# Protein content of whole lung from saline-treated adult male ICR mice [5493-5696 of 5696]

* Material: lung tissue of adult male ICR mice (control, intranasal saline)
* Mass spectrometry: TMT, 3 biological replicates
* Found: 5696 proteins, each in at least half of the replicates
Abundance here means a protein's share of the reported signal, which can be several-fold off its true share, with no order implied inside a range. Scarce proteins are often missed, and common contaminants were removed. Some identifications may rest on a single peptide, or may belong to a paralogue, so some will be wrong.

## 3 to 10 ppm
* Ago3, Protein argonaute-3 [Q8CJF9]
* Alkbh3, Alpha-ketoglutarate-dependent dioxygenase alkB homolog 3 [Q8K1E6]
* Arhgap12, Rho GTPase-activating protein 12 [Q8C0D4]
* Arl6ip4, ADP-ribosylation factor-like protein 6-interacting protein 4 [Q9JM93]
* Cacna2d3, Voltage-dependent calcium channel subunit alpha-2/delta-3 [Q9Z1L5]
* Ccdc85c, Coiled-coil domain-containing protein 85C [E9Q6B2]
* Cd48, CD48 antigen [P18181]
* Cdc42ep2, Cdc42 effector protein 2 [Q8JZX9]
* Crppa, D-ribitol-5-phosphate cytidylyltransferase [Q5RJG7]
* Cyb561, Transmembrane ascorbate-dependent reductase CYB561 [Q60720]
* Dvl1, Segment polarity protein dishevelled homolog DVL-1 [P51141]
* Fam234a, Protein FAM234A [Q8C0Z1]
* Fam50a, Protein FAM50A [Q9WV03]
* Fam89b, Leucine repeat adapter protein 25 [Q9QUI1]
* Helz2, 3'-5' exoribonuclease HELZ2 [E9QAM5]
* Ifi203, Interferon-activable protein 203 [O35368]
* Ints7, Integrator complex subunit 7 [Q7TQK1]
* Isg20l2, Interferon-stimulated 20 kDa exonuclease-like 2 [Q3U1G5]
* Itpk1, Inositol-tetrakisphosphate 1-kinase [Q8BYN3]
* Khdc4, KH homology domain-containing protein 4 [Q3TCX3]
* Limk2, LIM domain kinase 2 [O54785]
* Lyrm2, LYR motif-containing protein 2 [Q8R033]
* Map3k7, Mitogen-activated protein kinase kinase kinase 7 [Q62073]
* Mdc1, Mediator of DNA damage checkpoint protein 1 [Q5PSV9]
* Mlf2, Myeloid leukemia factor 2 [Q99KX1]
* Mvb12b, Multivesicular body subunit 12B [Q6KAU4]
* Nbeal2, Neurobeachin-like protein 2 [Q6ZQA0]
* Nrcam, Neuronal cell adhesion molecule [Q810U4]
* Plpp6, Polyisoprenoid diphosphate/phosphate phosphohydrolase PLPP6 [Q9D4F2]
* Ppdpf, Pancreatic progenitor cell differentiation and proliferation factor [Q9CR37]
* Q9CWU4, UPF0690 protein C1orf52 homolog
* Q9CYI0, Protein Njmu-R1
* Rtf1, RNA polymerase-associated protein RTF1 homolog [A2AQ19]
* S100a14, Protein S100-A14 [Q9D2Q8]
* Sgpp1, Sphingosine-1-phosphate phosphatase 1 [Q9JI99]
* Sh3bp5l, SH3 domain-binding protein 5-like [Q99LH9]
* Smyd3, Histone-lysine N-methyltransferase SMYD3 [Q9CWR2]
* Srf, Serum response factor [Q9JM73]
* Sumf1, Formylglycine-generating enzyme [Q8R0F3]
* Suz12, Polycomb protein Suz12 [Q80U70]
* Thbs3, Thrombospondin-3 [Q05895]
* Timmdc1, Complex I assembly factor TIMMDC1, mitochondrial [Q8BUY5]
* Tmem67, Meckelin [Q8BR76]
* Tnrc6b, Trinucleotide repeat-containing gene 6B protein [Q8BKI2]
* Tor1a, Torsin-1A [Q9ER39]
* Trrap, Transformation/transcription domain-associated protein [Q80YV3]
* Tssc4, U5 small nuclear ribonucleoprotein TSSC4 [Q9JHE7]
* Vps37b, Vacuolar protein sorting-associated protein 37B [Q8R0J7]
* Wdr18, WD repeat-containing protein 18 [Q4VBE8]
* Wwp2, NEDD4-like E3 ubiquitin-protein ligase WWP2 [Q9DBH0]
* Zc3hc1, Zinc finger C3HC-type protein 1 [Q80YV2]

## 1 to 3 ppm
* Abcc1, Multidrug resistance-associated protein 1 [O35379]
* Actr5, Actin-related protein 5 [Q80US4]
* Acvr2a, Activin receptor type-2A [P27038]
* Adipor1, Adiponectin receptor protein 1 [Q91VH1]
* Afg2a, ATPase family gene 2 protein homolog A [Q3UMC0]
* Afg3l1, Mitochondrial inner membrane m-AAA protease component AFG3L1 [Q920A7]
* Ap1g2, AP-1 complex subunit gamma-like 2 [O88512]
* Ap5z1, AP-5 complex subunit zeta-1 [Q3U829]
* Arfgef3, Brefeldin A-inhibited guanine nucleotide-exchange protein 3 [Q3UGY8]
* Arl14ep, ARL14 effector protein [Q8BIX3]
* B4galt1, Beta-1,4-galactosyltransferase 1 [P15535]
* Bmp6, Bone morphogenetic protein 6 [P20722]
* Camsap1, Calmodulin-regulated spectrin-associated protein 1 [A2AHC3]
* Ccnd2, G1/S-specific cyclin-D2 [P30280]
* Cd84, SLAM family member 5 [Q18PI6]
* Cep170b, Centrosomal protein of 170 kDa protein B [Q80U49]
* Cflar, CASP8 and FADD-like apoptosis regulator [O35732]
* Ciao3, Cytosolic iron-sulfur assembly component 3 [Q7TMW6]
* Cmtm3, CKLF-like MARVEL transmembrane domain-containing protein 3 [Q99LJ5]
* Cox6a2, Cytochrome c oxidase subunit 6A2, mitochondrial [P43023]
* Cpd, Carboxypeptidase D [O89001]
* Cxcl12, Stromal cell-derived factor 1 [P40224]
* Cyp39a1, 24-hydroxycholesterol 7-alpha-hydroxylase [Q9JKJ9]
* Cyp4f3, Cytochrome P450 4F3 [Q99N16]
* Dact3, Dapper homolog 3 [Q0PHV7]
* Daxx, Death domain-associated protein 6 [O35613]
* Dcaf1, DDB1- and CUL4-associated factor 1 [Q80TR8]
* Ddx47, Probable ATP-dependent RNA helicase DDX47 [Q9CWX9]
* Dgat1, Diacylglycerol O-acyltransferase 1 [Q9Z2A7]
* Dnah5, Dynein axonemal heavy chain 5 [Q8VHE6]
* Dnajb12, DnaJ homolog subfamily B member 12 [Q9QYI4]
* Ears2, Nondiscriminating glutamyl-tRNA synthetase EARS2, mitochondrial [Q9CXJ1]
* Eef2k, Eukaryotic elongation factor 2 kinase [O08796]
* Efcab14, EF-hand calcium-binding domain-containing protein 14 [Q8BGQ6]
* Endog, Endonuclease G, mitochondrial [O08600]
* Epb41l4b, Band 4.1-like protein 4B [Q9JMC8]
* Erbb3, Receptor tyrosine-protein kinase erbB-3 [Q61526]
* Exosc2, Exosome complex component RRP4 [Q8VBV3]
* Faah, Fatty-acid amide hydrolase 1 [O08914]
* Fam98a, Protein FAM98A [Q3TJZ6]
* Fig4, Polyphosphoinositide phosphatase [Q91WF7]
* Fstl1, Follistatin-related protein 1 [Q62356]
* Fundc1, FUN14 domain-containing protein 1 [Q9DB70]
* Fzd6, Frizzled-6 [Q61089]
* Gja1, Gap junction alpha-1 protein [P23242]
* Gnl2, Nucleolar GTP-binding protein 2 [Q99LH1]
* Grb10, Growth factor receptor-bound protein 10 [Q60760]
* Hdhd5, Haloacid dehalogenase-like hydrolase domain-containing 5 [Q91WM2]
* Hmg20a, High mobility group protein 20A [Q9DC33]
* Hrct1, Histidine-rich carboxyl terminus protein 1 [Q9D6B9]
* Ift80, Intraflagellar transport protein 80 homolog [Q8K057]
* Igsf3, Immunoglobulin superfamily member 3 [Q6ZQA6]
* Inpp4a, Inositol polyphosphate-4-phosphatase type I A [Q9EPW0]
* Irak1, Interleukin-1 receptor-associated kinase 1 [Q62406]
* Itfg1, T-cell immunomodulatory protein [Q99KW9]
* Jak2, Tyrosine-protein kinase JAK2 [Q62120]
* Kat5, Histone acetyltransferase KAT5 [Q8CHK4]
* Lamtor2, Ragulator complex protein LAMTOR2 [Q9JHS3]
* Lrsam1, E3 ubiquitin-protein ligase LRSAM1 [Q80ZI6]
* Mcrip1, Mapk-regulated corepressor-interacting protein 1 [Q3UGS4]
* Med23, Mediator of RNA polymerase II transcription subunit 23 [Q80YQ2]
* Mettl13, eEF1A lysine and N-terminal methyltransferase [Q91YR5]
* Mkln1, Muskelin [O89050]
* Mrpl10, Large ribosomal subunit protein uL10m [Q3TBW2]
* Mrps7, Small ribosomal subunit protein uS7m [Q80X85]
* Mta1, Metastasis-associated protein MTA1 [Q8K4B0]
* Nedd1, Protein NEDD1 [P33215]
* Nol9, Polynucleotide 5'-hydroxyl-kinase NOL9 [Q3TZX8]
* Osbpl5, Oxysterol-binding protein-related protein 5 [Q9ER64]
* Pdzd7, PDZ domain-containing protein 7 [E9Q9W7]
* Phip, PH-interacting protein [Q8VDD9]
* Phkg2, Phosphorylase b kinase gamma catalytic chain, liver/testis isoform [Q9DB30]
* Pigu, GPI-anchor transamidase component PIGU [Q8K358]
* Pik3ap1, Phosphoinositide 3-kinase adapter protein 1 [Q9EQ32]
* Polr2m, DNA-directed RNA polymerase II subunit GRINL1A [Q6P6I6]
* Ppip5k1, Inositol hexakisphosphate and diphosphoinositol-pentakisphosphate kinase 1 [A2ARP1]
* Ppp1r1b, Protein phosphatase 1 regulatory subunit 1B [Q60829]
* Prkab1, 5'-AMP-activated protein kinase subunit beta-1 [Q9R078]
* Ptcd3, Small ribosomal subunit protein mS39 [Q14C51]
* Ptprcap, Protein tyrosine phosphatase receptor type C-associated protein [Q64697]
* Purg, Purine-rich element-binding protein gamma [Q8R4E6]
* Q8K207, Uncharacterized protein C1orf21 homolog
* Rab28, Ras-related protein Rab-28 [Q99KL7]
* Ranbp10, Ran-binding protein 10 [Q6VN19]
* Rbfox2, RNA binding protein fox-1 homolog 2 [Q8BP71]
* Rbl2, Retinoblastoma-like protein 2 [Q64700]
* Rftn2, Raftlin-2 [Q8CHX7]
* Rgs12, Regulator of G-protein signaling 12 [Q8CGE9]
* Rnf115, E3 ubiquitin-protein ligase RNF115 [Q9D0C1]
* Rnf2, E3 ubiquitin-protein ligase RING2 [Q9CQJ4]
* Ror2, Tyrosine-protein kinase transmembrane receptor ROR2 [Q9Z138]
* Rrp36, Ribosomal RNA processing protein 36 homolog [Q3UFY0]
* Rtn2, Reticulon-2 [O70622]
* Samd4b, Protein Smaug homolog 2 [Q80XS6]
* Scyl3, Protein-associating with the carboxyl-terminal domain of ezrin [Q9DBQ7]
* Sirt1, NAD-dependent protein deacetylase sirtuin-1 [Q923E4]
* Slc15a3, Solute carrier family 15 member 3 [Q8BPX9]
* Slc38a10, Solute carrier family 38 member 10 [Q5I012]
* Slfn1, Schlafen family member 1 [Q9Z0I7]
* Sorbs2, Sorbin and SH3 domain-containing protein 2 [Q3UTJ2]
* Spice1, Spindle and centriole-associated protein 1 [Q8C804]
* Srgn, Serglycin [P13609]
* Sspn, Sarcospan [Q62147]
* Stat5a, Signal transducer and activator of transcription 5A [P42230]
* Stn1, CST complex subunit STN1 [Q8K2X3]
* Tatdn3, Putative deoxyribonuclease TATDN3 [Q3U1C6]
* Tcf25, Ribosome quality control complex subunit TCF25 [Q8R3L2]
* Tep1, Telomerase protein component 1 [P97499]
* Trmt1, tRNA (guanine(26)-N(2))-dimethyltransferase [Q3TX08]
* Ttc39b, Tetratricopeptide repeat protein 39B [Q8BYY4]
* Tyms, Thymidylate synthase [P07607]
* Tyrobp, TYRO protein tyrosine kinase-binding protein [O54885]
* Ubald1, UBA-like domain-containing protein 1 [Q6P3B2]
* Ube2f, NEDD8-conjugating enzyme UBE2F [Q9CY34]
* Usb1, U6 snRNA phosphodiesterase 1 [Q91W78]
* Usf1, Upstream stimulatory factor 1 [Q61069]
* Utp18, U3 small nucleolar RNA-associated protein 18 homolog [Q5SSI6]
* Utp20, Small subunit processome component 20 homolog [Q5XG71]
* Utp23, rRNA-processing protein UTP23 homolog [Q9CX11]
* Wdr24, GATOR2 complex protein WDR24 [Q8CFJ9]
* Wdr33, pre-mRNA 3' end processing protein WDR33 [Q8K4P0]
* Wdr46, WD repeat-containing protein 46 [Q9Z0H1]
* Wtip, Wilms tumor protein 1-interacting protein [Q7TQJ8]
* Xpa, DNA repair protein complementing XP-A cells homolog [Q64267]
* Znf800, Zinc finger protein 800 [Q0VEE6]
* Zswim8, Zinc finger SWIM domain-containing protein 8 [Q3UHH1]

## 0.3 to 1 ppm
* Atxn3, Ataxin-3 [Q9CVD2]
* Atxn7l3, Ataxin-7-like protein 3 [A2AWT3]
* Cd300a, CMRF35-like molecule 8 [Q6SJQ0]
* Ctc1, CST complex subunit CTC1 [Q5SUQ9]
* Dll4, Delta-like protein 4 [Q9JI71]
* Dyrk1a, Dual specificity tyrosine-phosphorylation-regulated kinase 1A [Q61214]
* Enpp1, Ectonucleotide pyrophosphatase/phosphodiesterase family member 1 [P06802]
* Ift81, Intraflagellar transport protein 81 homolog [O35594]
* Lair1, Leukocyte-associated immunoglobulin-like receptor 1 [Q8BG84]
* Mast4, Microtubule-associated serine/threonine-protein kinase 4 [Q811L6]
* Mlst8, Target of rapamycin complex subunit LST8 [Q9DCJ1]
* Mrpl39, Large ribosomal subunit protein mL39 [Q9JKF7]
* Msrb1, Methionine-R-sulfoxide reductase B1 [Q9JLC3]
* Narf, Nuclear prelamin A recognition factor [Q9CYQ7]
* Nr1d1, Nuclear receptor subfamily 1 group D member 1 [Q3UV55]
* Ogfod3, 2-oxoglutarate and iron-dependent oxygenase domain-containing protein 3 [Q9D136]
* Pan2, PAN2-PAN3 deadenylation complex catalytic subunit Pan2 [Q8BGF7]
* Pex10, Peroxisome biogenesis factor 10 [B1AUE5]
* Rgs14, Regulator of G-protein signaling 14 [P97492]
* Riok2, Serine/threonine-protein kinase RIO2 [Q9CQS5]
* Rnf44, RING finger protein 44 [Q3UHJ8]
* Slc16a7, Monocarboxylate transporter 2 [O70451]
* Slc22a23, Solute carrier family 22 member 23 [Q3UHH2]
* Slc66a1, Lysosomal amino acid transporter 1 homolog [Q8C4N4]
* Trmt44, Probable tRNA (uracil-O(2)-)-methyltransferase [Q9D2Q2]
* Zscan26, Zinc finger and SCAN domain-containing protein 26 [Q5RJ54]

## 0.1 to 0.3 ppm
* Fam120c, Constitutive coactivator of PPAR-gamma-like protein 2 [Q8C3F2]